**Mus musculus Vps26a Vacuolar protein sorting-associated protein 26A (entries 1 to 197 of 394)**

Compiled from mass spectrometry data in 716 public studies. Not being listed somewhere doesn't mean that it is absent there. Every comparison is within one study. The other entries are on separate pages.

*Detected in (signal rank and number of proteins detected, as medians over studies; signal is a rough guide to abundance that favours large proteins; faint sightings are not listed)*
* nucleus pulposus [no. 190 of 4300 (1 study)]
* mini-oocytes [no. 370 of 6000 (1 study)]
* germinal vesicle oocytes [no. 320 of 3800 (2 studies, 110 to 530)]
* gonadal white adipocytes [no. 500 of 7600 (1 study)]
* dorsal root ganglion macrophages [no. 250 of 1900 (1 study)]
* cultured microglia [no. 490 of 7000 (1 study)]
* peritoneal mast cells [no. 420 of 4700 (1 study)]
* alveolar macrophages [no. 390 of 4000 (1 study)]
* gonadal adipose tissue [no. 500 of 6400 (1 study)]
* adipose tissue [no. 530 of 6500 (1 study)]
* MII oocytes [no. 490 of 5200 (3 studies, 470 to 600)]
* preosteoclasts [no. 510 of 5600 (1 study)]
* round spermatids [no. 540 of 6100 (2 studies, 490 to 590)]
* peritoneal macrophages [no. 580 of 6800 (1 study)]
* paw skin [no. 640 of 6900 (2 studies, 560 to 720)]
* late 2-cell embryo [no. 560 of 5200 (2 studies, 480 to 630)]
* late 1-cell embryo [no. 560 of 5200 (2 studies, 470 to 650)]
* liver sinusoidal endothelial cells [no. 650 of 6500 (1 study)]
* lung adenocarcinoma cells [no. 600 of 5500 (1 study)]
* subcutaneous adipose tissue [no. 660 of 6200 (2 studies, 650 to 670)]
* glomeruli [no. 840 of 9700 (1 study)]
* IMG microglial cells [no. 740 of 7700 (2 studies, 550 to 940)]
* subcutaneous white adipose tissue [no. 670 of 6100 (3 studies, 500 to 720)]
* C2C12 cells [no. 690 of 6100 (2 studies, 600 to 770)]
* visceral adipose tissue [no. 700 of 6300 (2 studies, 600 to 800)]
* splenic red pulp macrophages [no. 710 of 6400 (1 study)]
* left atrium [no. 660 of 5300 (2 studies, 360 to 950)]
* Neuro-2a cells [no. 760 of 6900 (3 studies, 720 to 1600)]
* J774A.1 cells [no. 710 of 5900 (1 study)]
* right ventricle [no. 650 of 4900 (3 studies, 370 to 1300)]
* BV-2 cells [no. 720 of 6000 (5 studies, 380 to 1000)]
* left ventricle [no. 650 of 4800 (5 studies, 360 to 2000)]
* full-grown oocytes [no. 530 of 3200 (2 studies, 400 to 660)]
* peritoneal exudate cells [no. 670 of 4700 (1 study)]
* right atrium [no. 720 of 5500 (2 studies, 350 to 1100)]
* spermatocytes [no. 820 of 7000 (1 study)]
* epididymal white adipose tissue [no. 680 of 4800 (5 studies, 540 to 1400)]
* bone marrow-derived macrophages [no. 590 of 3600 (13 studies, middle half 440 to 770)]
* BMA3.1A7 cells [no. 740 of 5500 (1 study)]
* large intestine [no. 860 of 7300 (1 study)]
* thoracic aorta [no. 890 of 7900 (1 study)]
* pluripotent stem cells [no. 850 of 7000 (1 study)]
* spinal cord macrophages [no. 930 of 8400 (1 study)]
* microglia [no. 770 of 5600 (10 studies, middle half 590 to 910)]
* immortalized macrophages [no. 610 of 3400 (2 studies, 320 to 890)]
* RAW264.7 cells [no. 750 of 5100 (4 studies, 720 to 1100)]
* cancer-associated fibroblasts [no. 800 of 5500 (1 study)]
* oocytes [no. 490 of 2000 (7 studies, 160 to 790)]
* podocytes [no. 820 of 5500 (2 studies, 600 to 1000)]
* MutuDC cells [no. 900 of 6400 (1 study)]
* tenocytes [no. 890 of 6200 (1 study)]
* stomach [no. 990 of 7700 (3 studies, 840 to 1600)]
* Hoxb8-derived macrophages [no. 820 of 5100 (2 studies, 740 to 910)]
* nucleus accumbens [no. 840 of 5400 (1 study)]
* pancreatic cancer cells [no. 980 of 7100 (1 study)]
* midbrain [no. 830 of 5100 (1 study)]
* bone marrow inflammatory monocytes [no. 980 of 6700 (1 study)]
* ovary [no. 990 of 6900 (2 studies, 940 to 1000)]
* reprogrammed hepatocytes [no. 740 of 3800 (1 study)]
* oocytes and preimplantation embryos [no. 620 of 2600 (1 study)]
* MEF cells [no. 860 of 5100 (1 study)]
* N9 microglia [no. 960 of 6300 (1 study)]
* forebrain excitatory neurons [no. 850 of 4700 (1 study)]
* liver endothelial cells [no. 800 of 4100 (1 study)]
* mast cells [no. 1000 of 6600 (1 study)]
* 2-cell embryo [no. 540 of 1800 (2 studies, 510 to 570)]
* inhibitory forebrain neurons [no. 780 of 3800 (1 study)]
* muscle stem cells [no. 970 of 5900 (2 studies, 890 to 1100)]
* bone marrow-derived macrophages (Mus musculus with Mycobacterium avium) [no. 590 of 2100 (1 study)]
* macrophages [no. 940 of 5500 (2 studies, 730 to 1200)]
* small intestine [no. 990 of 6000 (2 studies, 860 to 1100)]
* pericytes [no. 910 of 5000 (1 study)]
* morula [no. 640 of 2400 (4 studies, 540 to 720)]
* 1-cell embryo [no. 590 of 2000 (2 studies, 580 to 600)]
* hippocampal neurons [no. 1100 of 7300 (2 studies, 790 to 1500)]
* testis [no. 950 of 5200 (9 studies, middle half 900 to 1000)]
* bEnd.3 cells [no. 970 of 5300 (2 studies, 930 to 1000)]
* activated B cells [no. 1200 of 7800 (2 studies, 960 to 1400)]
* brown adipose tissue [no. 880 of 4300 (11 studies, middle half 720 to 1100)]
* 4-cell embryo [no. 550 of 1700 (4 studies, 460 to 640)]
* 8-cell embryo [no. 590 of 1900 (4 studies, 480 to 680)]
* immortalized bone marrow-derived macrophages [no. 900 of 4400 (5 studies, 550 to 2100)]
* blastocyst [no. 890 of 4300 (4 studies, 650 to 960)]
* lung [no. 1000 of 5700 (19 studies, middle half 830 to 1600)]
* iKras PDAC cells [no. 980 of 5100 (1 study)]
* NIH-3T3 cells [no. 890 of 4100 (8 studies, middle half 750 to 1300)]
* hepatoma cells [no. 1300 of 8600 (1 study)]
* spleen [no. 1100 of 6300 (12 studies, middle half 950 to 1300)]
* bone marrow-derived dendritic cells [no. 770 of 2900 (2 studies, 710 to 820)]
* sciatic nerve [no. 1100 of 5500 (6 studies, 830 to 1500)]
* cortical astrocytes [no. 1200 of 6500 (1 study)]
* embryonic fibroblasts [no. 1000 of 5000 (25 studies, middle half 780 to 1300)]
* ML-1 cells [no. 1200 of 7000 (1 study)]
* lymph node fibroblastic reticular cells [no. 770 of 2800 (1 study)]
* kidney [no. 1000 of 5100 (26 studies, middle half 820 to 1300)]
* ileum [no. 920 of 3800 (2 studies, 660 to 1200)]
* saliva [no. 770 of 2700 (1 study)]
* jejunum [no. 1100 of 5400 (3 studies, 660 to 1400)]
* metaphase II oocytes [no. 610 of 1600 (1 study)]
* 3T3-L1 adipocytes [no. 820 of 3000 (1 study)]
* blood progenitor cells [no. 1400 of 8300 (1 study)]
* cortical thymic epithelial cells [no. 830 of 2900 (1 study)]
* bone marrow-derived dendritic cells (Mus musculus with Murine coronavirus) [no. 780 of 2600 (1 study)]
* cortical cultures (Mus musculus with Human alphaherpesvirus 1) [no. 990 of 4100 (1 study)]
* neuroblastoma tumor [no. 1400 of 8200 (2 studies, 1300 to 1500)]
* AML12 cells [no. 990 of 4100 (3 studies, 670 to 1400)]
* calvarial osteoblasts [no. 1100 of 4800 (1 study)]
* embryo [no. 1100 of 5400 (2 studies, 460 to 1800)]
* B16-F10 cells [no. 1400 of 7400 (1 study)]
* pancreatic epithelial cells [no. 1200 of 5400 (1 study)]
* hematopoietic progenitor cells [no. 1300 of 6600 (1 study)]
* fibroblasts [no. 1300 of 6400 (2 studies, 1200 to 1400)]
* osteoclasts [no. 960 of 3400 (1 study)]
* hypothalamus [no. 1200 of 5000 (6 studies, 720 to 2100)]
* AML cells [no. 1200 of 5600 (1 study)]
* small cell lung cancer cells [no. 1300 of 5700 (1 study)]
* distal colon [no. 1300 of 6000 (1 study)]
* cortico-hippocampal neurons [no. 1000 of 3800 (1 study)]
* RAW264.7 cells (Mus musculus with Streptococcus suis) [no. 890 of 2800 (1 study)]
* forebrain [no. 1500 of 7600 (1 study)]
* glomerular endothelial cells [no. 1100 of 4000 (1 study)]
* pancreas [no. 1500 of 7400 (2 studies, 1200 to 1800)]
* intestinal epithelial cells [no. 1500 of 7300 (1 study)]
* small intestine epithelium [no. 1100 of 4200 (2 studies, 780 to 1400)]
* liver-recruited macrophages [no. 1200 of 4600 (1 study)]
* spinal cord stem cell cultures [no. 1200 of 4900 (1 study)]
* diaphragm [no. 1400 of 6100 (1 study)]
* astrocytes [no. 1400 of 6800 (2 studies, 1300 to 1600)]
* B16 cells [no. 1300 of 5600 (1 study)]
* C2C12 myotubes [no. 1100 of 3700 (4 studies, 640 to 1800)]
* CLU177 cells [no. 1100 of 4100 (1 study)]
* heart [no. 1100 of 3500 (34 studies, middle half 910 to 1500)]
* Hepa 1-6 cells [no. 1400 of 6100 (2 studies, 740 to 2100)]
* soleus muscle [no. 1200 of 4800 (5 studies, 950 to 1800)]
* spleen B cells [no. 1400 of 5900 (2 studies)]
* peripheral nerve [no. 980 of 2900 (1 study)]
* glomerulus [no. 1200 of 4200 (5 studies, 930 to 2100)]
* neural progenitor cells [no. 1200 of 4600 (2 studies, 1200 to 1300)]
* marginal zone B cells [no. 1300 of 4900 (1 study)]
* NSC-34 cells [no. 1500 of 6300 (1 study)]
* splenic marginal zone B cells [no. 1300 of 4900 (1 study)]
* MPC3 cells [no. 940 of 2500 (1 study)]
* proximal colon [no. 1400 of 5900 (1 study)]
* Pfa1 cells [no. 1200 of 4100 (1 study)]
* dentate gyrus [no. 1200 of 3800 (2 studies, 1100 to 1300)]
* aorta [no. 1200 of 4000 (4 studies, 900 to 1400)]
* cortical cultures [no. 1200 of 4200 (1 study)]
* mammary tumor cells [no. 990 of 2700 (1 study)]
* liver [no. 1300 of 4800 (81 studies, middle half 1100 to 1600)]
* cornea [no. 640 of 1100 (1 study)]
* heart infarct border zone [no. 1000 of 2900 (1 study)]
* pancreatic islets [no. 1600 of 7200 (4 studies, 980 to 2200)]
* gastruloids [no. 1400 of 5000 (1 study)]
* cortex [no. 1300 of 4200 (3 studies, 860 to 1600)]
* hepatocytes [no. 1400 of 4900 (4 studies, 560 to 2400)]
* dorsal root ganglion [no. 1700 of 7900 (3 studies, 980 to 2200)]
* GT1-7 cells [no. 1200 of 3700 (1 study)]
* spermatogonia [no. 1700 of 7300 (1 study)]
* cultured hippocampal neurons [no. 1300 of 4400 (1 study)]
* LM3 cells [no. 1500 of 5800 (1 study)]
* abscess interface (Mus musculus with Staphylococcus aureus) [no. 940 of 2200 (1 study)]
* circle of Willis [no. 1300 of 4000 (1 study)]
* tear fluid [no. 740 of 1300 (2 studies, 630 to 850)]
* lung fibroblasts [no. 1700 of 7100 (1 study)]
* aortic root [no. 1000 of 2400 (1 study)]
* intestine [no. 1600 of 6000 (4 studies, 1400 to 2100)]
* leukemia stem cells [no. 1600 of 6100 (2 studies, 1400 to 1800)]
* embryonic stem cells [no. 1500 of 4900 (26 studies, middle half 1100 to 1800)]
* primary hepatocytes [no. 1500 of 4900 (2 studies, 870 to 2000)]
* brain [no. 1500 of 5000 (42 studies, middle half 1200 to 1700)]
* neural retina [no. 1700 of 6200 (2 studies, 1200 to 2100)]
* NCU10K cells [no. 1300 of 3600 (1 study)]
* cerebral cortex [no. 1500 of 5000 (13 studies, middle half 1300 to 2000)]
* mesangial cells [no. 1300 of 3500 (1 study)]
* quadriceps muscle [no. 1500 of 4700 (2 studies, 1200 to 1700)]
* anterior presomitic mesoderm [no. 1800 of 7500 (1 study)]
* natural killer cells [no. 1400 of 4600 (2 studies, 1200 to 1700)]
* hippocampus [no. 1400 of 4300 (37 studies, middle half 1100 to 1900)]
* somites [no. 1800 of 7500 (1 study)]
* skeletal muscle [no. 1300 of 3600 (11 studies, middle half 1100 to 1600)]
* TtT/GF cells [no. 950 of 2000 (1 study)]
* B cells [no. 1700 of 6000 (3 studies, 1200 to 3900)]
* lung neutrophils [no. 1400 of 4000 (2 studies, 1300 to 1500)]
* head [no. 1600 of 5800 (1 study)]
* ear dermis [no. 960 of 2000 (1 study)]
* cardiomyocytes [no. 1400 of 3900 (2 studies, 1000 to 1700)]
* thymus [no. 2000 of 7800 (3 studies, 1000 to 2700)]
* gastrocnemius muscle [no. 1300 of 3400 (4 studies, 700 to 1600)]
* E0771 cells [no. 1700 of 6000 (1 study)]
* bone marrow [no. 1500 of 4400 (4 studies, 910 to 1700)]
* primary neurons [no. 2100 of 9200 (1 study)]
* tibialis anterior muscle [no. 1100 of 2500 (2 studies, 870 to 1400)]
* aortic arch [no. 990 of 1900 (2 studies, 870 to 1100)]
* striatum [no. 1700 of 5700 (7 studies, 700 to 2900)]
* corpus callosum [no. 1600 of 5100 (2 studies, 1500 to 1700)]
* calvaria [no. 1500 of 4600 (1 study)]
* pre-B cells [no. 1200 of 3000 (2 studies, 940 to 1600)]